== Chlorocebus sabaeus Protein SDA1 (A0A0D9QXA0) ==

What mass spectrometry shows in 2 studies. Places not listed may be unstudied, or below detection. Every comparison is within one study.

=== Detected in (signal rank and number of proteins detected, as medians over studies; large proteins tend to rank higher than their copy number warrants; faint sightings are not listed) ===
- COS-7 cells — rank 2300 of 7900 (1 study)
- Vero E6 cells (Chlorocebus sabaeus with Severe acute respiratory syndrome coronavirus 2) — rank 2600 of 6100 (1 study)
- Vero E6 cells — rank 2800 of 6100 (1 study)